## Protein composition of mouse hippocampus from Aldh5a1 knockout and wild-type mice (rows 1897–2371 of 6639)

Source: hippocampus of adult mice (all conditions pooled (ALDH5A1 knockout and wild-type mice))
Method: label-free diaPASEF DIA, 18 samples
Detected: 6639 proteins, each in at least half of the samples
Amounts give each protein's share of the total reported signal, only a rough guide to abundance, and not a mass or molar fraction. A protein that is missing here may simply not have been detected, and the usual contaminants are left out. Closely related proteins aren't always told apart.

| symbol | accession | share (ppm) | found in |
| --- | --- | --- | --- |
| Gna13 | P27601 | 80 | 18/18 |
| Nptx1 | Q62443 | 80 | 18/18 |
| Abcd3 | P55096 | 80 | 18/18 |
| Lsm8 | Q6ZWM4 | 80 | 18/18 |
| Sec61b | Q9CQS8 | 80 | 18/18 |
| Cspg4 | Q8VHY0 | 80 | 18/18 |
| Dlgap1 | Q9D415 | 80 | 18/18 |
| Prune1 | Q8BIW1 | 80 | 18/18 |
| Mrpl13 | Q9D1P0 | 80 | 18/18 |
| Eny2 | Q9JIX0 | 80 | 18/18 |
| Znf326 | O88291 | 80 | 18/18 |
| Slc23a2 | Q9EPR4 | 79 | 18/18 |
| Drg2 | Q9QXB9 | 79 | 18/18 |
| Anp32e | E9PZF5 | 79 | 18/18 |
| Tra2b | P62996 | 79 | 18/18 |
| Acss2 | Q9QXG4 | 79 | 18/18 |
| Armc6 | Q8BNU0 | 79 | 18/18 |
| Araf | E9Q0P8 | 79 | 18/18 |
| Tars1 | Q9D0R2 | 79 | 18/18 |
| Pgbd5 | D3YZI9 | 79 | 18/18 |
| Fbl | P35550 | 79 | 18/18 |
| Oga | Q9EQQ9 | 79 | 18/18 |
| Nomo1 | Q6GQT9 | 79 | 18/18 |
| Eif2s3y | Q9Z0N2 | 79 | 17/18 |
| Lamtor5 | Q9D1L9 | 79 | 18/18 |
| Csnk1g1 | Q8BTH8 | 79 | 18/18 |
| Stx2 | Q3TJ55 | 79 | 18/18 |
| Slc24a4 | Q8CGQ8 | 79 | 17/18 |
| Gabrb3 | P63080 | 79 | 18/18 |
| Itfg1 | Q99KW9 | 79 | 18/18 |
| Ppp1r1a | Q9ERT9 | 79 | 18/18 |
| Synj2bp | Q9D6K5 | 79 | 18/18 |
| Ptgr2 | Q8VDQ1 | 79 | 18/18 |
| Necap2 | Q9D1J1 | 78 | 18/18 |
| Mras | O08989 | 78 | 18/18 |
| Stxbp6 | Q3TYA4 | 78 | 18/18 |
| Mrps28 | Q9CY16 | 78 | 18/18 |
| Kif5a | P33175 | 78 | 18/18 |
| Igsf8 | A0A0R4J117 | 78 | 18/18 |
| Ca4 | Q64444 | 78 | 18/18 |
| Slc25a46 | Q9CQS4 | 78 | 18/18 |
| Cacna1e | Q61290 | 78 | 18/18 |
| Fam169a | Q5XG69 | 78 | 18/18 |
| Pgm2 | Q7TSV4 | 78 | 18/18 |
| Hccs | P53702 | 78 | 18/18 |
| Pdk2 | Q9JK42 | 78 | 18/18 |
| Aldh4a1 | Q8CHT0 | 78 | 18/18 |
| Ptp4a2 | O70274 | 78 | 18/18 |
| Pitpnm1 | O35954 | 78 | 18/18 |
| Elovl5 | Q8BHI7 | 78 | 18/18 |
| Gamt | O35969 | 78 | 18/18 |
| Ergic1 | Q9DC16 | 78 | 18/18 |
| Aplp2 | Q06335 | 78 | 18/18 |
| Gm2a | Q60648 | 78 | 18/18 |
| Ftl1 | Q9CPX4 | 77 | 18/18 |
| Dlg1 | E9Q9H0 | 77 | 18/18 |
| Emd | O08579 | 77 | 18/18 |
| Asns | Q61024 | 77 | 18/18 |
| Nudt2 | P56380 | 77 | 18/18 |
| Crtc1 | Q68ED7 | 77 | 18/18 |
| Lcmt1 | A0A0U1RNF2 | 77 | 18/18 |
| Map4k4 | A0A0A6YW53 | 77 | 18/18 |
| Mrpl40 | Q9Z2Q5 | 77 | 18/18 |
| Cds2 | Q99L43 | 77 | 18/18 |
| Spag9 | Q58A65 | 77 | 18/18 |
| Dnm3 | Q8BZ98 | 77 | 18/18 |
| Mccc2 | Q3ULD5 | 77 | 18/18 |
| Atp5if1 | E9PV44 | 77 | 18/18 |
| Ptprs | B0V2N1 | 77 | 18/18 |
| Serpinh1 | P19324 | 77 | 18/18 |
| Cope | O89079 | 77 | 18/18 |
| Kiaa1549 | Q68FD9 | 77 | 18/18 |
| Mfn2 | Q80U63 | 77 | 18/18 |
| Timm29 | Q8BGX2 | 76 | 18/18 |
| Akap12 | Q9WTQ5 | 76 | 18/18 |
| Ssr4 | Q62186 | 76 | 18/18 |
| Mrpl50 | Q8VDT9 | 76 | 18/18 |
| Znf428 | Q8C1M2 | 76 | 18/18 |
| Pmpca | Q9DC61 | 76 | 18/18 |
| Agfg1 | Q8K2K6 | 76 | 18/18 |
| Aldh3a2 | P47740 | 76 | 18/18 |
| Habp4 | Q9JKS5 | 76 | 18/18 |
| Nfs1 | Q9Z1J3 | 76 | 18/18 |
| Ttll12 | Q3UDE2 | 76 | 18/18 |
| Ebp | P70245 | 76 | 18/18 |
| Wdr4 | Q9EP82 | 76 | 16/18 |
| G3bp1 | P97855 | 76 | 18/18 |
| Mtmr2 | Q9Z2D1 | 76 | 18/18 |
| Chgb | P16014 | 76 | 18/18 |
| Snx5 | Q9D8U8 | 76 | 18/18 |
| Alg2 | Q9DBE8 | 76 | 18/18 |
| Plxnb1 | Q8CJH3 | 76 | 18/18 |
| Znf148 | Q61624 | 76 | 18/18 |
| Stoml2 | Q99JB2 | 76 | 18/18 |
| Nudt21 | Q9CQF3 | 75 | 18/18 |
| Zfp91 | Q62511 | 75 | 13/18 |
| Hsd17b12 | O70503 | 75 | 18/18 |
| Idi1 | P58044 | 75 | 18/18 |
| Exoc3 | Q6KAR6 | 75 | 18/18 |
| Ncoa5 | Q91W39 | 75 | 18/18 |
| Ctsl | P06797 | 75 | 18/18 |
| Fubp3 | A2AJ72 | 75 | 18/18 |
| Trim46 | Q7TNM2 | 75 | 18/18 |
| Ddx19a | Q61655 | 75 | 18/18 |
| Cfdp1 | O88271 | 75 | 18/18 |
| Impact | O55091 | 75 | 18/18 |
| Emc6 | Q9CQW0 | 75 | 18/18 |
| Kctd4 | Q9D7X1 | 75 | 18/18 |
| Erp44 | Q9D1Q6 | 75 | 18/18 |
| Ift22 | Q9DAI2 | 75 | 18/18 |
| Gmppb | Q8BTZ7 | 75 | 18/18 |
| Braf | P28028 | 75 | 18/18 |
| Adprh | P54923 | 74 | 18/18 |
| Tceal3 | Q8R0A5 | 74 | 18/18 |
| Hgs | Q99LI8 | 74 | 18/18 |
| Snx4 | Q91YJ2 | 74 | 18/18 |
| Ubl5 | Q9EPV8 | 74 | 18/18 |
| Babam2 | Q8K3W0 | 74 | 18/18 |
| Ogt | Q8CGY8 | 74 | 18/18 |
| Rpl26 | P61255 | 74 | 18/18 |
| Slc6a9 | P28571 | 74 | 18/18 |
| Ptrh2 | Q8R2Y8 | 74 | 18/18 |
| Adgrb3 | Q80ZF8 | 74 | 18/18 |
| Llgl1 | A0A0R4J0S4 | 74 | 18/18 |
| Arhgap39 | P59281 | 74 | 18/18 |
| Crkl | P47941 | 74 | 18/18 |
| Nop56 | Q9D6Z1 | 74 | 18/18 |
| Clasp1 | A0A087WRE8 | 74 | 18/18 |
| Dusp23 | Q6NT99 | 74 | 18/18 |
| Eif5 | P59325 | 74 | 18/18 |
| Gclc | P97494 | 73 | 18/18 |
| Sec24b | Q80ZX0 | 73 | 18/18 |
| Nmral1 | Q8K2T1 | 73 | 18/18 |
| Cd99l2 | Q8BIF0 | 73 | 18/18 |
| Lrrc8d | Q8BGR2 | 73 | 18/18 |
| Vti1b | Q91XH6 | 73 | 18/18 |
| Actg1 | F8WGM8 | 73 | 18/18 |
| Pgam2 | O70250 | 73 | 18/18 |
| Impdh2 | P24547 | 73 | 18/18 |
| FAM120A | Q6A0A9 | 73 | 18/18 |
| Sik3 | Q6P4S6 | 73 | 18/18 |
| Stk26 | Q99JT2 | 73 | 18/18 |
| Dock3 | F8VPQ1 | 73 | 18/18 |
| Vipas39 | Q8BGQ1 | 73 | 18/18 |
| Exoc7 | O35250 | 73 | 18/18 |
| Rbm39 | Q8VH51 | 73 | 18/18 |
| Nectin1 | Q9JKF6 | 73 | 18/18 |
| Kif21b | Q9QXL1 | 72 | 18/18 |
| Rps24 | P62849 | 72 | 18/18 |
| Selenom | Q8VHC3 | 72 | 18/18 |
| Clip1 | D3Z2Z1 | 72 | 18/18 |
| Q91V76 | Q91V76 | 72 | 18/18 |
| Ap3m1 | Q9JKC8 | 72 | 18/18 |
| Tmed7 | D3YZZ5 | 72 | 18/18 |
| Dhrs7 | Q9CXR1 | 72 | 18/18 |
| Luc7l2 | Q7TNC4 | 72 | 18/18 |
| Kcnq2 | Q9Z351 | 72 | 18/18 |
| Stt3b | Q3TDQ1 | 72 | 18/18 |
| Sec13 | Q9D1M0 | 72 | 18/18 |
| Slc25a51 | Q5HZI9 | 72 | 18/18 |
| Slc44a1 | Q6X893 | 72 | 18/18 |
| Tpm4 | Q6IRU2 | 72 | 18/18 |
| Slc1a4 | O35874 | 72 | 18/18 |
| Arcn1 | Q5XJY5 | 72 | 18/18 |
| Csnk1e | Q9JMK2 | 72 | 18/18 |
| Aldh7a1 | Q9DBF1 | 71 | 18/18 |
| Acot9 | Q9R0X4 | 71 | 18/18 |
| Numb | Q9QZS3 | 71 | 18/18 |
| Ncln | Q8VCM8 | 71 | 18/18 |
| Rcc2 | Q8BK67 | 71 | 18/18 |
| Dab2ip | Q3UHC7 | 71 | 18/18 |
| Commd3 | Q63829 | 71 | 18/18 |
| Tecpr1 | Q80VP0 | 71 | 18/18 |
| Sipa1l1 | Q8C0T5 | 71 | 18/18 |
| Mtcl1 | Q3UHU5 | 71 | 18/18 |
| Pithd1 | Q8BWR2 | 71 | 18/18 |
| Emc8 | O70378 | 71 | 18/18 |
| Snrnp70 | Q62376 | 71 | 18/18 |
| Cd38 | P56528 | 71 | 18/18 |
| Celf6 | Q7TN33 | 71 | 18/18 |
| Snx27 | Q3UHD6 | 71 | 18/18 |
| Ntng2 | Q8R4F1 | 71 | 18/18 |
| Cab39 | Q06138 | 71 | 18/18 |
| Myadm | O35682 | 71 | 18/18 |
| Elfn2 | Q68FM6 | 71 | 18/18 |
| Tagln2 | Q9WVA4 | 71 | 18/18 |
| Mrpl39 | Q9JKF7 | 71 | 18/18 |
| Acin1 | Q9JIX8 | 71 | 18/18 |
| Lsm7 | Q9CQQ8 | 71 | 18/18 |
| Fnbp1l | E9PUI5 | 71 | 18/18 |
| Arl1 | P61211 | 71 | 18/18 |
| Mpi | Q924M7 | 70 | 18/18 |
| Nmt2 | O70311 | 70 | 18/18 |
| Exoc1 | Q6P1Y9 | 70 | 18/18 |
| Gucy1a2 | F8VQK3 | 70 | 18/18 |
| Sec61a2 | Q9JLR1 | 70 | 18/18 |
| Rtn4rl2 | Q7M6Z0 | 70 | 18/18 |
| Hsd17b8 | P50171 | 70 | 18/18 |
| Ap3s2 | Q8BSZ2 | 70 | 18/18 |
| Mrps23 | Q8VE22 | 70 | 18/18 |
| Cldn11 | Q60771 | 70 | 18/18 |
| Tmem33 | Q9CR67 | 70 | 18/18 |
| Ablim2 | E9Q4K0 | 70 | 18/18 |
| Ppfia3 | P60469 | 70 | 18/18 |
| Ptgds | O09114 | 70 | 18/18 |
| Eif6 | O55135 | 70 | 18/18 |
| Magoh/Magohb | P61327 | 70 | 18/18 |
| Itgb1 | P09055 | 70 | 18/18 |
| Tmco1 | Q921L3 | 70 | 18/18 |
| Atg7 | Q9D906 | 70 | 18/18 |
| Ppp6r3 | Q922D4 | 70 | 18/18 |
| Ocrl | Q6NVF0 | 70 | 18/18 |
| Ccny | Q8BGU5 | 70 | 18/18 |
| Rnf14 | Q9JI90 | 70 | 18/18 |
| Lamp1 | P11438 | 70 | 18/18 |
| Adgrl1 | H7BX15 | 70 | 18/18 |
| Vps11 | Q91W86 | 70 | 18/18 |
| Pabpc4 | A3KFU5 | 70 | 18/18 |
| Capns1 | O88456 | 70 | 18/18 |
| Acad8 | Q9D7B6 | 70 | 18/18 |
| Serpina1d | Q00897 | 70 | 17/18 |
| Plcl2 | Q8K394 | 70 | 18/18 |
| Grm5 | Q3UVX5 | 70 | 18/18 |
| Tjp1 | B9EHJ3 | 69 | 18/18 |
| Eif3h | Q91WK2 | 69 | 18/18 |
| Hexb | P20060 | 69 | 18/18 |
| Cyp2d22 | Q9JKY7 | 69 | 18/18 |
| Dgki | D3YWQ0 | 69 | 18/18 |
| Fxr1 | Q61584 | 69 | 18/18 |
| Snx6 | Q6P8X1 | 69 | 18/18 |
| Fmr1 | P35922 | 69 | 18/18 |
| Ampd2 | Q9DBT5 | 69 | 18/18 |
| Limd2 | Q8BGB5 | 69 | 18/18 |
| Mt2 | P02798 | 69 | 18/18 |
| Eif3e | P60229 | 69 | 18/18 |
| Ppfia2 | Q8BSS9 | 69 | 18/18 |
| Pdia4 | P08003 | 69 | 18/18 |
| Galk1 | Q9R0N0 | 69 | 18/18 |
| Rapgef4 | Q9EQZ6 | 69 | 18/18 |
| Ube2f | Q9CY34 | 69 | 18/18 |
| Rpl22l1 | Q9D7S7 | 69 | 18/18 |
| Nfia | Q02780 | 69 | 18/18 |
| Aip | O08915 | 69 | 18/18 |
| Abcf1 | Q6P542 | 69 | 18/18 |
| Pten | O08586 | 69 | 18/18 |
| Rab15 | Q8K386 | 69 | 18/18 |
| Epha4 | Q03137 | 69 | 18/18 |
| Jpt1 | P97825 | 69 | 18/18 |
| Ttc39c | Q8VE09 | 68 | 18/18 |
| Osgep | A0A0R4J1Y3 | 68 | 18/18 |
| Dbt | P53395 | 68 | 18/18 |
| Arpin | Q9D0A3 | 68 | 18/18 |
| Slc30a1 | Q60738 | 68 | 18/18 |
| Fam241b | Q9D882 | 68 | 18/18 |
| Mblac2 | Q8BL86 | 68 | 18/18 |
| Lclat1 | Q3UN02 | 68 | 18/18 |
| Gas7 | Q60780 | 68 | 18/18 |
| Ufc1 | Q9CR09 | 68 | 18/18 |
| Atp9a | A2AQC3 | 68 | 18/18 |
| Hmgcl | P38060 | 68 | 18/18 |
| Tia1 | G5E8L2 | 68 | 18/18 |
| Kars1 | Q99MN1 | 68 | 18/18 |
| Inpp5j | P59644 | 68 | 18/18 |
| Hdhd3 | Q9CYW4 | 68 | 18/18 |
| Btbd8 | D3YUB6 | 68 | 18/18 |
| Alg10b | Q3UGP8 | 68 | 17/18 |
| Arsa | P50428 | 68 | 18/18 |
| Tsnax | Q9QZE7 | 68 | 18/18 |
| Hpx | Q91X72 | 67 | 18/18 |
| Adhfe1 | Q8R0N6 | 67 | 18/18 |
| Mtmr12 | Q80TA6 | 67 | 18/18 |
| Prmt8 | Q6PAK3 | 67 | 18/18 |
| Slc4a8 | Q8JZR6 | 67 | 18/18 |
| Ube2z | Q3UE37 | 67 | 18/18 |
| Pitpnm2 | Q6ZPQ6 | 67 | 18/18 |
| Rap1gap | A2ALS5 | 67 | 18/18 |
| Ppp2r5c | Q60996 | 67 | 18/18 |
| Tbcb | Q9D1E6 | 67 | 18/18 |
| Api5 | O35841 | 67 | 18/18 |
| Cmtm5 | Q9D6G9 | 67 | 18/18 |
| Stt3a | P46978 | 67 | 18/18 |
| Rab9a | Q9R0M6 | 67 | 18/18 |
| Chd4 | Q6PDQ2 | 67 | 18/18 |
| Qars1 | Q8BML9 | 67 | 18/18 |
| Eif4g3 | A0A0N4SVL0 | 67 | 18/18 |
| Pde6d | O55057 | 67 | 18/18 |
| Prpsap2 | Q8R574 | 67 | 18/18 |
| Emc1 | Q8C7X2 | 67 | 18/18 |
| Mtarc2 | Q922Q1 | 67 | 18/18 |
| Camk2d | Q6PHZ2 | 67 | 18/18 |
| Bcl7a | Q9CXE2 | 67 | 17/18 |
| Stk25 | Q9Z2W1 | 67 | 18/18 |
| Cldnd1 | Q9CQX5 | 67 | 18/18 |
| Nav1 | Q8CH77 | 67 | 18/18 |
| Dag1 | Q62165 | 67 | 18/18 |
| Srpk2 | A0A0R4J124 | 67 | 18/18 |
| Aldh9a1 | Q9JLJ2 | 67 | 18/18 |
| Gfm1 | Q8K0D5 | 67 | 18/18 |
| Kif21a | Q9QXL2 | 67 | 18/18 |
| Amn1 | B8JKV0 | 67 | 18/18 |
| Mrps34 | Q9JIK9 | 67 | 18/18 |
| Rsu1 | Q01730 | 67 | 18/18 |
| Atp6ap1 | Q9R1Q9 | 67 | 18/18 |
| Tpm3-rs7 | D3Z2H9 | 67 | 18/18 |
| Apba1 | B2RUJ5 | 66 | 18/18 |
| Chmp1b2 | Q9CQD4 | 66 | 17/18 |
| Bag5 | Q8CI32 | 66 | 18/18 |
| Armc1 | Q9D7A8 | 66 | 18/18 |
| Fam162a | Q9D6U8 | 66 | 18/18 |
| Eipr1 | Q8K0G5 | 66 | 18/18 |
| Sestd1 | Q80UK0 | 66 | 18/18 |
| Rangap1 | P46061 | 66 | 18/18 |
| Pck2 | Q8BH04 | 66 | 18/18 |
| Eci2 | Q9WUR2 | 66 | 18/18 |
| Tcerg1 | Q8CGF7 | 66 | 18/18 |
| Pcyox1l | Q8C7K6 | 66 | 18/18 |
| Snrnp200 | Q6P4T2 | 66 | 18/18 |
| Vcam1 | P29533 | 66 | 18/18 |
| Mrrf | Q9D6S7 | 66 | 18/18 |
| Mpv17 | P19258 | 66 | 18/18 |
| Sumo1 | P63166 | 66 | 18/18 |
| Col4a1 | P02463 | 66 | 18/18 |
| Isca2 | Q9DCB8 | 66 | 18/18 |
| Prkra | Q9WTX2 | 66 | 18/18 |
| Mrpl58 | Q8R035 | 66 | 18/18 |
| Nova1 | Q9JKN6 | 66 | 18/18 |
| Sorbs2 | Q3UTJ2 | 66 | 18/18 |
| Srsf4 | Q8VE97 | 66 | 18/18 |
| Ubap2l | Q80X50 | 66 | 18/18 |
| Eif4a3 | Q91VC3 | 65 | 18/18 |
| Arpp21 | Q9DCB4 | 65 | 18/18 |
| Ugt8 | Q64676 | 65 | 18/18 |
| Asl | Q91YI0 | 65 | 18/18 |
| Nfix | P70257 | 65 | 18/18 |
| Smarce1 | O54941 | 65 | 18/18 |
| Ttl | P38585 | 65 | 18/18 |
| Gaa | P70699 | 65 | 18/18 |
| Snrpd1 | P62315 | 65 | 18/18 |
| Prps2 | Q9CS42 | 65 | 18/18 |
| Rem2 | Q8VEL9 | 65 | 18/18 |
| Nrn1 | Q8CFV4 | 65 | 18/18 |
| Pfdn5 | Q9WU28 | 65 | 18/18 |
| Vcpip1 | Q8CDG3 | 65 | 18/18 |
| Sec23ip | G3X928 | 65 | 18/18 |
| Timm44 | O35857 | 65 | 18/18 |
| Tnks1bp1 | P58871 | 65 | 18/18 |
| Magi2 | Q9WVQ1 | 65 | 18/18 |
| Mecr | Q9DCS3 | 65 | 18/18 |
| Pzp | Q61838 | 65 | 18/18 |
| Tmem254 | P0DN89 | 65 | 18/18 |
| Slc27a1 | Q60714 | 65 | 18/18 |
| Slc12a2 | E9QM38 | 65 | 18/18 |
| Coq9 | Q8K1Z0 | 65 | 18/18 |
| Tmem43 | Q9DBS1 | 65 | 18/18 |
| Fkbp8 | O35465 | 65 | 18/18 |
| Pvalb | P32848 | 65 | 18/18 |
| Ckap5 | A0A0R4J0K2 | 65 | 18/18 |
| Homer3 | Q99JP6 | 64 | 18/18 |
| Bckdha | Q3U3J1 | 64 | 18/18 |
| Elavl2 | B1AXZ4 | 64 | 18/18 |
| Dmac2l | Q9CRA7 | 64 | 18/18 |
| Dnajc2 | P54103 | 64 | 18/18 |
| Wnk2 | E0CYT1 | 64 | 18/18 |
| Slc27a4 | Q91VE0 | 64 | 18/18 |
| Fam136a | Q9CR98 | 64 | 18/18 |
| Ncam2 | O35136 | 64 | 18/18 |
| Slc39a10 | Q6P5F6 | 64 | 18/18 |
| Smarcc2 | Q3UID0 | 64 | 18/18 |
| Ncstn | P57716 | 64 | 18/18 |
| Purg | Q8R4E6 | 64 | 18/18 |
| Pigs | Q6PD26 | 64 | 18/18 |
| Gad1 | P48318 | 64 | 18/18 |
| Ccsap | Q8QZT2 | 64 | 18/18 |
| Ppp1r9a | H3BJD6 | 64 | 18/18 |
| Lrrc47 | Q505F5 | 64 | 18/18 |
| Pdk3 | Q922H2 | 64 | 18/18 |
| Gmpr2 | Q99L27 | 64 | 18/18 |
| Naga | Q9QWR8 | 64 | 18/18 |
| Anxa5 | P48036 | 64 | 18/18 |
| Trap1 | Q9CQN1 | 64 | 18/18 |
| Efr3b | Q6ZQ18 | 64 | 18/18 |
| Nbeal1 | E9PYP2 | 64 | 16/18 |
| Tnpo1 | Q8BFY9 | 64 | 18/18 |
| Suclg2 | Q9Z2I8 | 64 | 18/18 |
| Rgs7bp | Q8BQP9 | 64 | 18/18 |
| Ggct | Q9D7X8 | 63 | 18/18 |
| Ciao2b | Q9D187 | 63 | 18/18 |
| Scfd2 | Q8BTY8 | 63 | 18/18 |
| Tenm2 | Q9WTS5 | 63 | 18/18 |
| Map7d1 | A2AJI0 | 63 | 18/18 |
| Sidt1 | E9Q247 | 63 | 18/18 |
| Mtdh | Q80WJ7 | 63 | 18/18 |
| Cbs | Q91WT9 | 63 | 18/18 |
| Xpo6 | Q924Z6 | 63 | 18/18 |
| Dlgap4 | B1AZP2 | 63 | 18/18 |
| Tm9sf2 | P58021 | 63 | 18/18 |
| Rabggta | Q9JHK4 | 63 | 18/18 |
| Preb | Q9WUQ2 | 63 | 18/18 |
| Nudcd3 | Q8R1N4 | 63 | 18/18 |
| Anxa2 | P07356 | 63 | 18/18 |
| Cluh | A0A0R4J140 | 63 | 18/18 |
| Ruvbl2 | Q9WTM5 | 63 | 18/18 |
| Ppih | Q9D868 | 63 | 18/18 |
| Gabbr2 | Q80T41 | 63 | 18/18 |
| Brsk2 | Q69Z98 | 63 | 18/18 |
| Abhd17a | Q99JW1 | 63 | 18/18 |
| Ndufaf1 | Q9CWX2 | 63 | 18/18 |
| Eif5b | Q05D44 | 63 | 18/18 |
| Timm22 | Q9CQ85 | 63 | 18/18 |
| Lysmd2 | G3X915 | 63 | 18/18 |
| Rab30 | Q923S9 | 63 | 18/18 |
| Tusc3 | Q8BTV1 | 63 | 18/18 |
| Sparcl1 | P70663 | 63 | 18/18 |
| Flrt3 | Q8BGT1 | 63 | 18/18 |
| Fry | E9Q8I9 | 63 | 18/18 |
| Adcy9 | P51830 | 63 | 18/18 |
| Iars2 | Q8BIJ6 | 63 | 18/18 |
| Clptm1 | Q8VBZ3 | 63 | 18/18 |
| Coa7 | Q921H9 | 63 | 18/18 |
| Gucy1b1 | O54865 | 63 | 18/18 |
| Arl8b | Q9CQW2 | 63 | 17/18 |
| Yipf5 | Q9EQQ2 | 63 | 18/18 |
| Aldh1l2 | Q8K009 | 63 | 18/18 |
| Slc9a1 | Q61165 | 62 | 18/18 |
| Smim8 | Q9CQQ0 | 62 | 18/18 |
| Ube2r2 | Q6ZWZ2 | 62 | 17/18 |
| Tmem205 | Q91XE8 | 62 | 18/18 |
| Fam13c | Q9DBR2 | 62 | 18/18 |
| Mark1 | Q8VHJ5 | 62 | 18/18 |
| Pcdh9 | A0A0A6YWY8 | 62 | 18/18 |
| Snrpb2 | Q9CQI7 | 62 | 18/18 |
| Bet1l | O35153 | 62 | 18/18 |
| Suox | Q8R086 | 62 | 18/18 |
| Cdc42bpb | Q7TT50 | 62 | 18/18 |
| Gclm | O09172 | 62 | 18/18 |
| Nfib | P97863 | 62 | 18/18 |
| Tsr2 | Q8C8T8 | 62 | 18/18 |
| Pccb | Q99MN9 | 62 | 18/18 |
| Sgtb | Q8VD33 | 62 | 18/18 |
| Arhgef7 | Q9ES28 | 62 | 18/18 |
| Exoc4 | O35382 | 62 | 18/18 |
| Tmem109 | Q3UBX0 | 62 | 18/18 |
| Srsf5 | O35326 | 62 | 18/18 |
| Galnt17 | Q7TT15 | 62 | 18/18 |
| Tom1 | O88746 | 62 | 18/18 |
| Tnfaip8l3 | Q3TBL6 | 62 | 18/18 |
| Taco1 | Q8K0Z7 | 62 | 18/18 |
| Dmwd | Q08274 | 62 | 18/18 |
| A0A0A0MQD5 | A0A0A0MQD5 | 62 | 18/18 |
| Etf1 | Q8BWY3 | 62 | 18/18 |
| S100a1 | Q91V77 | 62 | 18/18 |
| Mbnl2 | Q8C181 | 62 | 18/18 |
| Smu1 | Q3UKJ7 | 61 | 18/18 |
| Map6d1 | Q14BB9 | 61 | 18/18 |
| Psd | Q5DTT2 | 61 | 18/18 |
| Srsf2 | Q62093 | 61 | 18/18 |
| Ptpre | P49446 | 61 | 18/18 |
| Pcmtd2 | Q8BHD8 | 61 | 14/18 |
| Rabep1 | O35551 | 61 | 18/18 |
| Tsfm | Q9CZR8 | 61 | 18/18 |
| Vps52 | Q8C754 | 61 | 18/18 |
| Ugp2 | Q91ZJ5 | 61 | 18/18 |
| Asap1 | Q9QWY8 | 61 | 18/18 |
| Q8WUR0 | Q8WUR0 | 61 | 18/18 |
| Enah | Q03173 | 61 | 18/18 |
| Fga | E9PV24 | 61 | 18/18 |
| Ephb2 | P54763 | 61 | 18/18 |
| Hibch | Q8QZS1 | 61 | 18/18 |
| Dhx40 | Q6PE54 | 61 | 18/18 |
| Enpp2 | Q9R1E6 | 61 | 18/18 |
| Shisa7 | Q8C3Q5 | 61 | 18/18 |
| Spcs1 | A0A2I3BRW0 | 61 | 18/18 |
| Lrfn5 | Q8BXA0 | 61 | 17/18 |
| Fahd2a | Q3TC72 | 61 | 18/18 |
| Fam210b | Q9D8B6 | 61 | 18/18 |